== Hexokinase domain containing 1 (HKDC1) in Sus scrofa ==

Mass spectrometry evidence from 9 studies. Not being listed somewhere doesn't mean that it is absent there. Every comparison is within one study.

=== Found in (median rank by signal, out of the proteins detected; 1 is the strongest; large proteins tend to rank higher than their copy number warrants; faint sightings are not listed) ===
sperm	rank 24 of 1300 (1 study)
heart	rank 120 of 1400 (1 study)
jejunum	rank 250 of 3500 (1 study)
duodenum	rank 260 of 3500 (1 study)
small intestine submucosa	rank 260 of 1300 (1 study)
pancreatic ductal organoids	rank 850 of 8300 (1 study)
cecum	rank 740 of 3500 (1 study)
ileum	rank 740 of 3300 (1 study)
vocal fold	rank 580 of 1600 (1 study)
stomach pylorus	rank 820 of 3000 (1 study)
liver	rank 1500 of 5600 (1 study)
jejunum	rank 870 of 1300 (1 study)
distal colon	rank 1600 of 3200 (1 study)
proximal colon	rank 1900 of 3500 (1 study)
pancreas	rank 3100 of 6900 (1 study)
pituitary gland	rank 4500 of 6400 (1 study)

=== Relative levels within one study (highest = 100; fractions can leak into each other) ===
jejunum 100, distal colon 50, proximal colon 47

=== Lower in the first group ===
PEDV infection vs uninfected control, in jejunum of 7-day-old piglets: 1.8× (n=7)

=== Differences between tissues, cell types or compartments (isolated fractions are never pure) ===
jejunum vs proximal colon, in gastrointestinal mucus of adult pig: 2.1× higher (n=3)